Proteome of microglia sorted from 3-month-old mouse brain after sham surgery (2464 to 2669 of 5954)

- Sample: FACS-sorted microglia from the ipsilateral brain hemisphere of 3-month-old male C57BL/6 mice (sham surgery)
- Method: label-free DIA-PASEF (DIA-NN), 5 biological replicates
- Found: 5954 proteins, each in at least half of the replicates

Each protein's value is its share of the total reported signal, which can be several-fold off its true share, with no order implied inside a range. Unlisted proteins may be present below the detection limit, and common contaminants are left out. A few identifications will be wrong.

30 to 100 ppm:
- Abce1 – ATP-binding cassette sub-family E member 1 [P61222]
- Abraxas2 – BRISC complex subunit Abraxas 2 [Q3TCJ1]
- Acad12 – Acyl-Coenzyme A dehydrogenase family, member 12 [D3Z7X0]
- Acox1 – Peroxisomal acyl-coenzyme A oxidase 1 [Q9R0H0]
- Acsl5 – Long-chain-fatty-acid--CoA ligase 5 [Q8JZR0]
- Adrm1 – Proteasomal ubiquitin receptor ADRM1 [Q9JKV1]
- Afg3l2 – Mitochondrial inner membrane m-AAA protease component AFG3L2 [Q8JZQ2]
- Ap3b1 – AP-3 complex subunit beta-1 [Q9Z1T1]
- Apool – MICOS complex subunit Mic27 [Q78IK4]
- Arhgap30 – Rho GTPase-activating protein 30 [Q640N3]
- Bcan – Brevican core protein [Q61361]
- Bloc1s4 – Biogenesis of lysosome-related organelles complex 1 subunit 4 [Q8VED2]
- Bola1 – BolA-like protein 1 [Q9D8S9]
- Brd8 – Bromodomain-containing protein 8 [Q8R3B7]
- Bzw2 – eIF5-mimic protein 1 [Q91VK1]
- C3 – Complement C3 [P01027]
- Cant1 – Soluble calcium-activated nucleotidase 1 [Q8VCF1]
- Cars1 – Cysteine--tRNA ligase, cytoplasmic [Q9ER72]
- Ccdc6 – Coiled-coil domain-containing protein 6 [D3YZP9]
- Cdipt – CDP-diacylglycerol--inositol 3-phosphatidyltransferase [Q8VDP6]
- Cdk2ap1 – Cyclin-dependent kinase 2-associated protein 1 [O35207]
- Cdk5rap3 – CDK5 regulatory subunit-associated protein 3 [Q99LM2]
- Celf1 – CUGBP Elav-like family member 1 [P28659]
- Chlsn – Cholesin [A0A0G2JEY4]
- Chpt1 – Cholinephosphotransferase 1 [Q8C025]
- Chrac1 – Chromatin accessibility complex protein 1 [Q9JKP8]
- Cic – Protein capicua homolog [Q924A2]
- Cln5 – Bis(monoacylglycero)phosphate synthase CLN5 [Q3UMW8]
- Cnot3 – CCR4-NOT transcription complex subunit 3 [Q8K0V4]
- Cnot7 – CCR4-NOT transcription complex subunit 7 [Q60809]
- Cops7b – COP9 signalosome complex subunit 7b [Q8BV13]
- Copz1 – Coatomer subunit zeta-1 [P61924]
- Coq9 – Ubiquinone biosynthesis protein COQ9, mitochondrial [Q8K1Z0]
- Cp – Ceruloplasmin [Q61147]
- Cpm – Carboxypeptidase M [Q80V42]
- Cpt2 – Carnitine O-palmitoyltransferase 2, mitochondrial [P52825]
- Crebrf – CREB3 regulatory factor [Q8CDG5]
- Csnk2a2 – Casein kinase II subunit alpha' [O54833]
- Cstf1 – Cleavage stimulation factor subunit 1 [Q99LC2]
- Cuedc2 – CUE domain-containing protein 2 [Q9CXX9]
- Daglb – Diacylglycerol lipase-beta [Q91WC9]
- Ddx3y – ATP-dependent RNA helicase DDX3Y [Q62095]
- Derpc – Decreased expression in renal and prostate cancer protein [P0CG14]
- Dhrs4 – Dehydrogenase/reductase SDR family member 4 [Q99LB2]
- Dmap1 – DNA methyltransferase 1-associated protein 1 [Q9JI44]
- Dnm1l – Dynamin-1-like protein [Q8K1M6]
- Dnttip1 – Deoxynucleotidyltransferase terminal-interacting protein 1 [Q99LB0]
- Dock10 – Dedicator of cytokinesis protein 10 [Q8BZN6]
- Dok3 – Docking protein 3 [Q9QZK7]
- Dpy19l1 – Protein C-mannosyl-transferase DPY19L1 [A6X919]
- Eif2ak3 – Eukaryotic translation initiation factor 2-alpha kinase 3 [Q9Z2B5]
- Eif4a2 – Eukaryotic initiation factor 4A-II [P10630]
- Eif4g3 – Eukaryotic translation initiation factor 4 gamma 3 [Q80XI3]
- Elf1 – ETS-related transcription factor Elf-1 [Q60775]
- Elmo2 – Engulfment and cell motility protein 2 [Q8BHL5]
- Emc10 – ER membrane protein complex subunit 10 [Q3TAS6]
- Epsti1 – Epithelial-stromal interaction protein 1 [Q8VDI1]
- Ermp1 – Endoplasmic reticulum metallopeptidase 1 [Q3UVK0]
- Etv6 – Transcription factor ETV6 [P97360]
- Exosc1 – Exosome complex component CSL4 [Q9DAA6]
- Exosc7 – Exosome complex exonuclease RRP42 [Q9D0M0]
- Fdxr – NADPH:adrenodoxin oxidoreductase, mitochondrial [Q61578]
- Fgb – Fibrinogen beta chain [Q8K0E8]
- Gabarapl2 – Gamma-aminobutyric acid receptor-associated protein-like 2 [P60521]
- Gak – Cyclin-G-associated kinase [Q99KY4]
- Galk1 – Galactokinase [Q9R0N0]
- Galns – N-acetylgalactosamine-6-sulfatase [Q571E4]
- Gbp7 – Guanylate-binding protein 7 [Q91Z40]
- Gclm – Glutamate--cysteine ligase regulatory subunit [O09172]
- Gid8 – Glucose-induced degradation protein 8 homolog [Q9D7M1]
- Gla – Alpha-galactosidase A [P51569]
- Gm56451 – Predicted gene, 56451 [A0A338P6I9]
- Gpkow – G-patch domain and KOW motifs-containing protein [Q56A08]
- Gripap1 – GRIP1-associated protein 1 [Q8VD04]
- Grpel1 – GrpE protein homolog 1, mitochondrial [Q99LP6]
- Gtf2a2 – Transcription initiation factor IIA subunit 2 [Q80ZM7]
- Gtf2f1 – General transcription factor IIF subunit 1 [Q3THK3]
- Hexim1 – Protein HEXIM1 [Q8R409]
- Hmbox1 – Homeobox-containing protein 1 [Q8BJA3]
- Hscb – Iron-sulfur cluster co-chaperone protein HscB [Q8K3A0]
- Hspbp1 – Hsp70-binding protein 1 [Q99P31]
- Htatsf1 – 17S U2 SnRNP complex component HTATSF1 [Q8BGC0]
- Iars2 – Isoleucine--tRNA ligase, mitochondrial [Q8BIJ6]
- Ifnar2 – Interferon alpha/beta receptor 2 [O35664]
- Impdh2 – Inosine-5'-monophosphate dehydrogenase 2 [P24547]
- Itch – E3 ubiquitin-protein ligase Itchy [Q8C863]
- Lemd2 – LEM domain-containing protein 2 [Q6DVA0]
- Lemd3 – Inner nuclear membrane protein Man1 [Q9WU40]
- Limd2 – LIM domain-containing protein 2 [Q8BGB5]
- Lipo3 – Lipase [Q3UT41]
- Lman2l – VIP36-like protein [P59481]
- Ltc4s – Leukotriene C4 synthase [Q60860]
- Mad2l1 – Mitotic spindle assembly checkpoint protein MAD2A [Q9Z1B5]
- Mark2 – Serine/threonine-protein kinase MARK2 [Q05512]
- Max – Protein max [P28574]
- Mboat7 – Membrane-bound acylglycerophosphatidylinositol O-acyltransferase MBOAT7 [Q8CHK3]
- Mccc2 – Methylcrotonoyl-CoA carboxylase beta chain, mitochondrial [Q3ULD5]
- Mcur1 – Mitochondrial calcium uniporter regulator 1 [Q9CXD6]
- Med10 – Mediator of RNA polymerase II transcription subunit 10 [Q9CXU0]
- Mertk – Tyrosine-protein kinase Mer [Q60805]
- Mettl3 – N(6)-adenosine-methyltransferase catalytic subunit METTL3 [Q8C3P7]
- Mia3 – Transport and Golgi organization protein 1 homolog [Q8BI84]
- Mob4 – MOB-like protein phocein [Q6PEB6]
- Mpst – 3-mercaptopyruvate sulfurtransferase [Q99J99]
- Nacc1 – Nucleus accumbens-associated protein 1 [Q7TSZ8]
- Nadk2 – NAD kinase 2, mitochondrial [Q8C5H8]
- Ncln – BOS complex subunit NCLN [Q8VCM8]
- Ndufa3 – NADH dehydrogenase [ubiquinone] 1 alpha subcomplex subunit 3 [Q9CQ91]
- Nefl – Neurofilament light polypeptide [P08551]
- Nefm – Neurofilament medium polypeptide [P08553]
- Nek9 – Serine/threonine-protein kinase Nek9 [Q8K1R7]
- Nfatc1 – Nuclear factor of activated T-cells, cytoplasmic 1 [O88942]
- Nfs1 – Cysteine desulfurase [Q9Z1J3]
- Nip7 – 60S ribosome subunit biogenesis protein NIP7 homolog [Q9CXK8]
- Nop16 – Nucleolar protein 16 [Q9CPT5]
- Ogt – UDP-N-acetylglucosamine--peptide N-acetylglucosaminyltransferase 110 kDa subunit [Q8CGY8]
- Olfml3 – Olfactomedin-like protein 3 [Q8BK62]
- P2rx4 – P2X purinoceptor 4 [Q9JJX6]
- Pacc1 – Proton-activated chloride channel [Q9D771]
- Pds5b – Sister chromatid cohesion protein PDS5 homolog B [Q4VA53]
- Pex5 – Peroxisomal targeting signal 1 receptor [O09012]
- Pgp – Glycerol-3-phosphate phosphatase [Q8CHP8]
- Pin4 – Peptidyl-prolyl cis-trans isomerase NIMA-interacting 4 [Q9CWW6]
- Pithd1 – PITH domain-containing protein 1 [Q8BWR2]
- Pitpnc1 – Cytoplasmic phosphatidylinositol transfer protein 1 [Q8K4R4]
- Plod1 – Procollagen-lysine,2-oxoglutarate 5-dioxygenase 1 [Q9R0E2]
- Plrg1 – Pleiotropic regulator 1 [Q922V4]
- Pmpca – Mitochondrial-processing peptidase subunit alpha [Q9DC61]
- Pmpcb – Mitochondrial-processing peptidase subunit beta [Q9CXT8]
- Ppm1a – Protein phosphatase 1A [P49443]
- Ppm1f – Protein phosphatase 1F [Q8CGA0]
- Ppp3cb – Serine/threonine-protein phosphatase 2B catalytic subunit beta isoform [P48453]
- Ppp4r3a – Serine/threonine-protein phosphatase 4 regulatory subunit 3A [Q6P2K6]
- Prcc – Papillary Renal Cell carcinoma (Translocation-associated) [Q9EQC8]
- Prkaa1 – 5'-AMP-activated protein kinase catalytic subunit alpha-1 [Q5EG47]
- Prp4k – Serine/threonine-protein kinase PRP4 homolog [Q61136]
- Prps2 – Ribose-phosphate pyrophosphokinase 2 [Q9CS42]
- Psmd10 – 26S proteasome non-ATPase regulatory subunit 10 [Q9Z2X2]
- Pyhin1 – Pyrin and HIN domain-containing protein 1 [Q8BV49]
- Q8WUR0 – Protein C19orf12 homolog
- Qars1 – Glutamine--tRNA ligase [Q8BML9]
- Rab33b – Ras-related protein Rab-33B [O35963]
- Rad50 – DNA repair protein RAD50 [P70388]
- Rap1a – Ras-related protein Rap-1A [P62835]
- Rb1cc1 – RB1-inducible coiled-coil protein 1 [Q9ESK9]
- Rbbp6 – E3 ubiquitin-protein ligase RBBP6 [P97868]
- Rbm15 – RNA-binding protein 15 [Q0VBL3]
- Rbm27 – RNA-binding protein 27 [Q5SFM8]
- Rnf126 – E3 ubiquitin-protein ligase RNF126 [Q91YL2]
- Rpl35 – Large ribosomal subunit protein uL29 [Q6ZWV7]
- Rps15 – Small ribosomal subunit protein uS19 [P62843]
- Rraga – Ras-related GTP-binding protein A [Q80X95]
- Rsrc1 – Serine/Arginine-related protein 53 [Q9DBU6]
- Rtf1 – RNA polymerase-associated protein RTF1 homolog [A2AQ19]
- S100a10 – Protein S100-A10 [P08207]
- S100a16 – Protein S100-A16 [Q9D708]
- Scamp1 – Secretory carrier-associated membrane protein 1 [Q8K021]
- Sec62 – Translocation protein SEC62 [Q8BU14]
- Serpinb9 – Leukocyte elastase inhibitor [O08797]
- Sh3bgrl – Adapter Sh3bgrl [Q9JJU8]
- Slc15a4 – Solute carrier family 15 member 4 [Q91W98]
- Slc25a18 – Mitochondrial glutamate carrier 2 [Q9DB41]
- Slu7 – Pre-mRNA-splicing factor SLU7 [Q8BHJ9]
- Snx15 – Sorting nexin-15 [Q91WE1]
- Snx17 – Sorting nexin-17 [Q8BVL3]
- Sort1 – Sortilin [Q6PHU5]
- Sp2 – Transcription factor Sp2 [Q9D2H6]
- Spata13 – Spermatogenesis-associated protein 13 [Q5DU57]
- Stam – Signal transducing adapter molecule 1 [P70297]
- Stn1 – CST complex subunit STN1 [Q8K2X3]
- Stt3b – Dolichyl-diphosphooligosaccharide--protein glycosyltransferase subunit STT3B [Q3TDQ1]
- Stx5 – Syntaxin-5 [Q8K1E0]
- Stx6 – Syntaxin-6 [Q9JKK1]
- Tex264 – Testis-expressed protein 264 homolog [E9Q137]
- Thoc5 – THO complex subunit 5 homolog [Q8BKT7]
- Timm44 – Mitochondrial import inner membrane translocase subunit TIM44 [O35857]
- Timm9 – Mitochondrial import inner membrane translocase subunit Tim9 [Q9WV98]
- Tle5 – TLE family member 5 [P63002]
- Tlr7 – Toll-like receptor 7 [P58681]
- Tmem65 – Transmembrane protein 65 [Q4VAE3]
- Tmem9b – Transmembrane protein 9B [Q9JJR8]
- Tmx2 – Thioredoxin-related transmembrane protein 2 [Q9D710]
- Tpp2 – Tripeptidyl-peptidase 2 [Q64514]
- Trim14 – Tripartite motif-containing protein 14 [Q8BVW3]
- Trim33 – E3 ubiquitin-protein ligase TRIM33 [Q99PP7]
- Trip12 – E3 ubiquitin-protein ligase TRIP12 [G5E870]
- Trmt2a – tRNA (uracil-5-)-methyltransferase homolog A [Q8BNV1]
- Tubg1 – Tubulin gamma-1 chain [P83887]
- Uimc1 – BRCA1-A complex subunit RAP80 [Q5U5Q9]
- Usp19 – Ubiquitin carboxyl-terminal hydrolase 19 [Q3UJD6]
- Usp24 – Ubiquitin carboxyl-terminal hydrolase 24 [B1AY13]
- Usp8 – Ubiquitin carboxyl-terminal hydrolase 8 [Q80U87]
- Vac14 – Protein VAC14 homolog [Q80WQ2]
- Vezf1 – Vascular endothelial zinc finger 1 [Q5SXC4]
- Vipas39 – Spermatogenesis-defective protein 39 homolog [Q8BGQ1]
- Vps18 – Vacuolar protein sorting-associated protein 18 homolog [Q8R307]
- Vps36 – Vacuolar protein-sorting-associated protein 36 [Q91XD6]
- Vps72 – Vacuolar protein sorting-associated protein 72 homolog [Q62481]
- Wdr12 – Ribosome biogenesis protein WDR12 [Q9JJA4]
- Wdr26 – WD repeat-containing protein 26 [Q8C6G8]
- Wdr33 – pre-mRNA 3' end processing protein WDR33 [Q8K4P0]
- Wdr82 – WD repeat-containing protein 82 [Q8BFQ4]
- Xrcc5 – X-ray repair cross-complementing protein 5 [P27641]
- Zc3hav1 – Zinc finger CCCH-type antiviral protein 1 [Q3UPF5]
- Zfhx3 – Zinc finger homeobox protein 3 [Q61329]
- Zyx – Zyxin [Q62523]